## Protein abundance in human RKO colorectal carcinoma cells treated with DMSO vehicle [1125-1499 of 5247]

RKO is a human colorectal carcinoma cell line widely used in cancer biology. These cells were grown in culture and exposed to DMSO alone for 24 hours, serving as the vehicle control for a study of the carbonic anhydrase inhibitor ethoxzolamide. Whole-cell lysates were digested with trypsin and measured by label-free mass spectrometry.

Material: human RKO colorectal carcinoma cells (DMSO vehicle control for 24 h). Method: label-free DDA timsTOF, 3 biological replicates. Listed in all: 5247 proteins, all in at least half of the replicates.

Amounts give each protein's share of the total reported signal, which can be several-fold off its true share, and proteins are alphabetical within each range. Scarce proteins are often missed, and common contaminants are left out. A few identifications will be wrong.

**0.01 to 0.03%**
• AAR2
• AASS
• AATF
• ABI1
• ACAA1
• ACACA
• ACADSB
• ACSL1
• ACSL3
• ADSL
• ADSS2
• AHCYL1
• AK3
• AMPD2
• ANKFY1
• ANKRD17
• ANXA1
• ANXA4
• AQR
• ARF4
• ARID2
• ARPC3
• ATP13A1
• ATP1B3
• ATP6AP2
• ATXN2
• BAZ2A
• BCAT2
• BCCIP
• BDH1
• BICD2
• BIRC6
• BPNT1
• BRD2
• BRIX1
• C11orf98
• C8orf33
• CALU
• CAPG
• CAST
• CAT
• CBL
• CCDC6
• CD274
• CDC42
• CDKN2AIP
• CGAS
• CHD1
• CHLSN
• CIZ1
• CLIC4
• CLINT1
• CLPP
• COPS2
• COX6C
• CPSF1
• CPSF7
• CRAT
• CSNK1A1
• CSNK2A2
• CSTF3
• CTBP1
• CTNNBL1
• CTNND1
• CUL2
• CUL3
• CUTC
• CYCS
• CYP51A1
• DCAF13
• DCTN4
• DDX10
• DDX20
• DDX31
• DDX39A
• DDX47
• DHX38
• DLAT
• DNAJA3
• DNPEP
• DOCK7
• DSTN
• DTYMK
• DYNC1I2
• DYNLL1
• DYNLRB1
• ECHDC1
• EHD1
• EIF2AK2
• EIF2B2
• ELOC
• EXOSC2
• EXOSC3
• FAM162A
• FAM98A
• FDPS
• FIP1L1
• FKBP3
• FKBP8
• FLOT2
• G6PD
• GATAD2B
• GDI1
• GIPC1
• GMPR2
• GNAS
• GNB1
• GNPNAT1
• GOLGA2
• GOLM1
• GPATCH4
• GRSF1
• GTF2F1
• GTF3C1
• GTF3C5
• GYS1
• H1-0
• H2AX
• HADH
• HAT1
• HBS1L
• HDAC2
• HERC2
• HGS
• HMBS
• HMGB3
• HMGN1
• HNRNPH2
• HTATSF1
• IARS2
• IDH3A
• IDH3B
• IGF2BP2
• ILK
• INPPL1
• ISG20L2
• KIF23
• KIF2A
• KLC1
• KNL1
• KPNA1
• KPNA4
• LASP1
• LEMD3
• LIG1
• LLPH
• LMAN1
• LMAN2
• LPCAT1
• LRPAP1
• LRRC40
• LSG1
• LUC7L3
• M6PR
• MAD1L1
• MANF
• MAP2K1
• MAPK1
• MARK2
• MAT2B
• MDN1
• MECP2
• METAP1
• MLEC
• MRPL11
• MRPL15
• MRPL24
• MRPL37
• MRPS22
• MRPS9
• MSH2
• MT-CO2
• MTHFD2
• MTPAP
• MYG1
• MYO1B
• NAP1L4
• NAV3
• NCAPG
• NDC80
• NDUFAF2
• NDUFB10
• NDUFS2
• NDUFS3
• NELFA
• NELFB
• NELFE
• NFATC2IP
• NFIC
• NFKB2
• NMT1
• NOL10
• NOL8
• NOM1
• NOP16
• NOSIP
• NPLOC4
• NQO1
• NSA2
• NSDHL
• NSUN5
• NTMT1
• NUDT21
• NUP107
• NUP188
• NUP35
• OGA
• OGDH
• OGT
• PACSIN2
• PAF1
• PARN
• PAXX
• PBRM1
• PCK2
• PDLIM7
• PGM3
• PHF3
• PHF6
• PIR
• PLS3
• POLD1
• POLR1B
• POR
• PPIF
• PPIG
• PPP1R8
• PPP2CA
• PPP2R2A
• PPP2R5D
• PPP4R3A
• PPP5C
• PRDX5
• PREP
• PRPF31
• PRPF4
• PSAT1
• PSMB2
• PSMB7
• PSMD14
• PSMD7
• PSME4
• PTCD3
• PTGES2
• PTGES3
• PTGR1
• PTMA
• PTPN11
• PUS7
• PWP2
• PYCR2
• RAB18
• RAB1B
• RAB2A
• RAB3GAP1
• RAB5C
• RAB6A
• RABL6
• RAD21
• RAE1
• RAP1GDS1
• RASA1
• RCL1
• RFC1
• RIC8A
• RIPK2
• RNMT
• RPAP3
• RPL36AL
• RPL37
• RPL7L1
• RPRD1B
• RPRD2
• RRP8
• RTEL1
• S100A6
• SACM1L
• SAP18
• SCAF4
• SCAMP3
• SCP2
• SCYL1
• SCYL2
• SDAD1
• SEC22B
• SEC23B
• SEC23IP
• SF1
• SFN
• SHC1
• SLC25A1
• SLC25A22
• SLC25A24
• SLC27A4
• SLC3A2
• SLC4A1AP
• SLC4A2
• SMARCA4
• SNRPB2
• SNRPD3
• SNX1
• SNX6
• SPATS2L
• SPEN
• SPR
• SPTLC1
• SQOR
• SRC
• SRP9
• SRPRA
• SRSF11
• SRSF3
• SRSF6
• SRSF9
• STAT1
• STRBP
• STT3A
• STXBP1
• SUCLA2
• SUPV3L1
• SURF4
• SYMPK
• TASOR
• TASOR2
• TBC1D15
• TBCA
• TBCB
• TBL1XR1
• TBRG4
• TFAM
• THOC1
• THYN1
• TIMM50
• TMED10
• TMEM109
• TMSB10
• TNPO3
• TOMM22
• TPD52
• TPM4
• TRIM56
• TRIP10
• TRIR
• TRMT6
• TSN
• TUBA4A
• UBA2
• UBE2I
• UBE2M
• UBR5
• UBXN4
• UFD1
• UFL1
• UGGT1
• UHRF1
• UQCRFS1
• URB1
• UTP18
• VAC14
• VAPB
• VPS35
• VPS4A
• VRK1
• WDR3
• WDR70
• WDR74
• WIZ
• XAB2
• XPNPEP1
• XPO7
• YLPM1
• YME1L1
• ZC3H15
• ZNF611
• ZNF622